Title: FA 12:2

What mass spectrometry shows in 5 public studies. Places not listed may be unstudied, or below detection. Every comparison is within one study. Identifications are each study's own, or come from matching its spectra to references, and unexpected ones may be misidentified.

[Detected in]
blood serum (Homo sapiens) — 2 studies
blood plasma (Mus musculus) — 2 studies
blood plasma (Homo sapiens) — 1 study
blood serum (Homo sapiens with Plasmodium falciparum) — 1 study
heart (Rattus norvegicus) — 1 study